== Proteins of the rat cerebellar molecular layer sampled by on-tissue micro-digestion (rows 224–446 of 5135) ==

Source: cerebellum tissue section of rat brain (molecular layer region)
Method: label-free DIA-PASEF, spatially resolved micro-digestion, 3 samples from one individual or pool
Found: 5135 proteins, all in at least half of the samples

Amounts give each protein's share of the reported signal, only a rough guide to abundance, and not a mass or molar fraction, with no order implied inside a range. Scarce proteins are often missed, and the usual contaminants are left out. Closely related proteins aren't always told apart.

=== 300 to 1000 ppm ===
A1m – Alpha-1-macroglobulin
Aak1 – AP2-associated protein kinase 1
Acaa2 – 3-ketoacyl-CoA thiolase, mitochondrial
Acat1 – Acetyl-CoA acetyltransferase, mitochondrial
Acp1 – Low molecular weight phosphotyrosine protein phosphatase
Actg2 – Actin, gamma-enteric smooth muscle
Actr2 – Actin-related protein 2
Add2 – Beta-adducin
Akr1a1 – Aldo-keto reductase family 1 member A1
Akr1b1 – Aldo-keto reductase family 1 member B1
Aldh1l1 – Cytosolic 10-formyltetrahydrofolate dehydrogenase
Aldh2 – Aldehyde dehydrogenase, mitochondrial
Aldh5a1 – Succinate-semialdehyde dehydrogenase, mitochondrial
Amer2 – APC membrane recruitment protein 2
Ank1 – Ankyrin 1
Ank3 – Ankyrin-3
Anxa3 – Annexin A3
Anxa6 – Annexin A6
Ap1b1 – AP-1 complex subunit beta-1
Ap2a1 – AP-2 complex subunit alpha
Ap2a2 – AP-2 complex subunit alpha-2
Ap2b1 – AP-2 complex subunit beta
Apoo – MICOS complex subunit
Aqp4 – Aquaporin-4
Arpc1a – Actin-related protein 2/3 complex subunit 1A
Arpc2 – Actin-related protein 2/3 complex subunit 2
Arpc3 – Actin-related protein 2/3 complex subunit 3
Arpc5l – Actin-related protein 2/3 complex subunit 5-like protein
Atp2b1 – Plasma membrane calcium-transporting ATPase 1
Atp5f1e – ATP synthase F(1) complex subunit epsilon, mitochondrial
Atp5pd – ATP synthase peripheral stalk subunit d, mitochondrial
Atp6v1c1 – V-type proton ATPase subunit C 1
Bsn – Protein bassoon
C3 – Complement C3
Cacng2 – Voltage-dependent calcium channel gamma-2 subunit
Cadm3 – Cell adhesion molecule 3
Calb2 – Calretinin
Calr – Calreticulin
Camk2d – Calcium/calmodulin-dependent protein kinase type II subunit delta
Camk4 – Calcium/calmodulin-dependent protein kinase type IV
Cand1 – Cullin-associated NEDD8-dissociated protein 1
Cap2 – Adenylyl cyclase-associated protein 2
Cct2 – T-complex protein 1 subunit beta
Cct3 – T-complex protein 1 subunit gamma
Cct4 – T-complex protein 1 subunit delta
Cct6a – Chaperonin containing TCP1 subunit 6A
Cct8 – T-complex protein 1 subunit theta
Cd47 – Leukocyte surface antigen CD47
Cdc42ep4 – CDC42 effector protein (Rho GTPase binding) 4 (Predicted), isoform CRA_a
Cend1 – Cell cycle exit and neuronal differentiation protein 1
Chchd3 – Coiled-coil-helix-coiled-coil-helix domain containing 3
Clta – Clathrin light chain A
Cmpk1 – UMP-CMP kinase
Cndp2 – Cytosolic non-specific dipeptidase
Cnrip1 – CB1 cannabinoid receptor-interacting protein 1
Cntn1 – Contactin-1
Cntnap1 – Contactin-associated protein 1
Cox6a1 – Cytochrome c oxidase subunit 6A1, mitochondrial
Cox7a2 – Cytochrome c oxidase subunit 7A2, mitochondrial
Cox7a2l – Cytochrome c oxidase subunit 7A2-like, mitochondrial
Ctbp1 – C-terminal-binding protein 1
Cyfip2 – Cytoplasmic FMR1-interacting protein
Dctn2 – Dynactin subunit 2
Ddx1 – ATP-dependent RNA helicase DDX1
Ddx39b – Spliceosome RNA helicase Ddx39b
Dlat – Dihydrolipoyllysine-residue acetyltransferase component of pyruvate dehydrogenase complex, mitochondrial
Dld – Dihydrolipoyl dehydrogenase, mitochondrial
Dlg2 – Disks large homolog 2
Dnm1l – Dynamin-1-like protein
Dpysl5 – Dihydropyrimidinase-related protein 5
Dstn – Destrin
Dync1h1 – Cytoplasmic dynein 1 heavy chain 1
Eef1a1 – Elongation factor 1-alpha 1
Eef2 – Elongation factor 2
Ehd1 – EH domain-containing protein 1
Eif4a2 – Eukaryotic initiation factor 4A-II
Eif4h – Eukaryotic translation initiation factor 4H
Eno2 – Gamma-enolase
ENSRNOG00000066901 – Histone H2B
Epb41l1 – Band 4.1-like protein 1
Epb41l3 – Erythrocyte membrane protein band 4.1-like 3
Etfa – Electron transfer flavoprotein subunit alpha, mitochondrial
Etfb – Electron transfer flavoprotein subunit beta
Fabp3 – Fatty acid-binding protein, heart
Fkbp2 – peptidylprolyl isomerase
Gdi2 – Rab GDP dissociation inhibitor beta
Gja1 – Gap junction alpha-1 protein
Gls – Glutaminase kidney isoform, mitochondrial
Gnai1 – Guanine nucleotide-binding protein G(i) subunit alpha-1
Gpi – Glucose-6-phosphate isomerase
Grid2 – Glutamate receptor ionotropic, delta-2
Gsto1 – Glutathione S-transferase omega-1
Gstt2 – Glutathione S-transferase theta-2
H2ac18 – Histone H2A type 2-A
Hba-a3 – Alpha globin
Hepacam – Hepatic and glial cell adhesion molecule
Hint2 – Histidine triad nucleotide binding protein 2 (Predicted), isoform CRA_a
Hmgb1 – High mobility group protein B1
Hnrnpa1 – Heterogeneous nuclear ribonucleoprotein A1
Hnrnpab – Heterogeneous nuclear ribonucleoprotein A/B
Hnrnpc – Heterogeneous nuclear ribonucleoprotein C
Hnrnpd – Heterogeneous nuclear ribonucleoprotein D0
Hnrnph1 – Heterogeneous nuclear ribonucleoprotein H
Hnrnpm – Heterogeneous nuclear ribonucleoprotein M
Hnrnpr – Heterogeneous nuclear ribonucleoprotein Q
Homer3 – Homer protein homolog 3
Hp1bp3 – Heterochromatin protein 1-binding protein 3
Hsd17b10 – 3-hydroxyacyl-CoA dehydrogenase type-2
Hspa12a – Heat shock 70 kDa protein 12A
Hspa4 – Heat shock 70 kDa protein 4
Hspa9 – Stress-70 protein, mitochondrial
Idh3B – Isocitrate dehydrogenase [NAD] subunit beta, mitochondrial
Igsf8 – Immunoglobulin superfamily member 8
Itpr3 – Inositol 1,4,5-trisphosphate-gated calcium channel ITPR3
Kif5c – Kinesin heavy chain isoform 5C
Letm1 – Mitochondrial proton/calcium exchanger protein
Lgi1 – Leucine-rich glioma-inactivated protein 1
Lmna – Prelamin-A/C
Lxn – Latexin
Map2k1 – Dual specificity mitogen-activated protein kinase kinase 1
Map4 – Microtubule-associated protein 4
Mapk1 – Mitogen-activated protein kinase 1
Matr3 – Matrin-3
Mtch2 – Mitochondrial carrier homolog 2
Mthfd1l – Monofunctional C1-tetrahydrofolate synthase, mitochondrial
Myh10 – Myosin-10
Myl6 – Myosin light polypeptide 6
Napa – Alpha-soluble NSF attachment protein
Napb – Beta-soluble NSF attachment protein
Napg – Gamma-soluble NSF attachment protein
Ndrg3 – Protein NDRG3
Ndufa10 – NADH dehydrogenase [ubiquinone] 1 alpha subcomplex subunit 10, mitochondrial
Ndufa12 – NADH dehydrogenase [ubiquinone] 1 alpha subcomplex subunit 12
Ndufa2 – NADH dehydrogenase [ubiquinone] 1 alpha subcomplex subunit 2
Ndufa6 – NADH dehydrogenase [ubiquinone] 1 alpha subcomplex subunit 6
Ndufb10 – NADH dehydrogenase [ubiquinone] 1 beta subcomplex subunit 10
Ndufb3 – NADH dehydrogenase [ubiquinone] 1 beta subcomplex subunit 3
Ndufb5 – NADH dehydrogenase [ubiquinone] 1 beta subcomplex subunit 5, mitochondrial
Ndufb8 – NADH dehydrogenase [ubiquinone] 1 beta subcomplex subunit 8, mitochondrial
Ndufb9 – NADH dehydrogenase [ubiquinone] 1 beta subcomplex subunit 9
Ndufc2 – NADH dehydrogenase [ubiquinone] 1 subunit C2
Necap1 – Adaptin ear-binding coat-associated protein 1
Nipsnap1 – Nipsnap homolog 1
Nipsnap2 – Glioblastoma amplified sequence
Nme2 – Nucleoside diphosphate kinase B
Npepps – Aminopeptidase
Ogdh – 2-oxoglutarate dehydrogenase complex component E1
Ola1 – Obg-like ATPase 1
Otub1 – Ubiquitin thioesterase OTUB1
Pafah1b2 – Platelet-activating factor acetylhydrolase IB subunit alpha2
Pak1 – Serine/threonine-protein kinase PAK 1
Palm – Paralemmin-1
Pals2 – Protein associated with LIN7 2, MAGUK p55 family member
Pccb – Propionyl-CoA carboxylase beta chain, mitochondrial
Pdia6 – Protein disulfide-isomerase A6
Pdxp – Chronophin
Pfkp – ATP-dependent 6-phosphofructokinase, platelet type
Pfn2 – Profilin-2
Pgam1 – Phosphoglycerate mutase 1
Phyhip – Phytanoyl-CoA hydroxylase-interacting protein
Plp1 – Myelin proteolipid protein
Ppia – Peptidyl-prolyl cis-trans isomerase A
Ppp3cb – Serine/threonine-protein phosphatase 2B catalytic subunit beta isoform
Prdx1 – Peroxiredoxin-1
Prxl2a – Peroxiredoxin-like 2A
Ptpa – Serine/threonine-protein phosphatase 2A activator
Pygm – Glycogen phosphorylase, muscle form
Q63011 – Zero beta-globin
Rab14 – Ras-related protein Rab-14
Rab2a – Ras-related protein Rab-2A
Rab3a – Ras-related protein Rab-3A
Rab6a – Ras-related protein Rab-6A
Rlc-a/Myl12b – Myosin regulatory light chain RLC-A
Rps27a – Ubiquitin-ribosomal protein eS31 fusion protein
Rtn1 – Reticulon-1
Rtn4 – Reticulon-4
Rufy3 – Protein RUFY3
S100b – Protein S100-B
Scamp1 – Secretory carrier-associated membrane protein 1
Sccpdh – Saccharopine dehydrogenase-like oxidoreductase
Sdhb – Succinate dehydrogenase [ubiquinone] iron-sulfur subunit, mitochondrial
Septin3 – Neuronal-specific septin-3
Septin4 – Septin-4
Septin5 – Septin-5
Serpina1 – Alpha-1-antiproteinase
Sfpq – Splicing factor proline/glutamine rich (Polypyrimidine tract binding protein associated)
Sh3glb2 – Endophilin-B2
Shank1 – SH3 and multiple ankyrin repeat domains protein 1
Slc12a5 – Solute carrier family 12 member 5
Slc1a6 – Excitatory amino acid transporter 4
Slc25a11 – Mitochondrial 2-oxoglutarate/malate carrier protein
Slc25a12 – Electrogenic aspartate/glutamate antiporter SLC25A12, mitochondrial
Slc25a22 – Mitochondrial glutamate carrier 1
Slc3a2 – Amino acid transporter heavy chain SLC3A2
Slc6a1 – Sodium- and chloride-dependent GABA transporter 1
Snap91 – Clathrin coat assembly protein AP180
Snca – Alpha-synuclein
Sptbn2 – Spectrin beta chain, non-erythrocytic 2
Srsf5 – Serine/arginine-rich splicing factor 5
Stip1 – Stress-induced-phosphoprotein 1
Stmn1 – Stathmin
Sucla2 – Succinate--CoA ligase [ADP-forming] subunit beta, mitochondrial
Suclg1 – Succinate--CoA ligase [ADP/GDP-forming] subunit alpha, mitochondrial
Sv2a – Synaptic vesicle glycoprotein 2A
Synj1 – Synaptojanin-1
Syt1 – Synaptotagmin-1
Syt12 – Synaptotagmin-12
Tcp1 – T-complex protein 1 subunit alpha
Tf – Serotransferrin
Tmem35a – Novel acetylcholine receptor chaperone
Tom1l2 – Target of myb1 like 2 membrane trafficking protein
Tpm1 – Tropomyosin alpha-1 chain
Trap1 – Heat shock protein 75 kDa, mitochondrial
Ube2v2 – Ubiquitin-conjugating enzyme E2 variant 2
Ugp2 – UTP--glucose-1-phosphate uridylyltransferase
Uqcr10 – Complex III subunit 9
Uqcrq – Cytochrome b-c1 complex subunit 8
Usp5 – Ubiquitin carboxyl-terminal hydrolase
Vapa – Vesicle-associated membrane protein-associated protein A
Vat1 – Synaptic vesicle membrane protein VAT-1 homolog
Vat1l – Vesicle amine transport 1-like
Vps35 – Vacuolar protein sorting-associated protein 35
Ywhab – 14-3-3 protein beta/alpha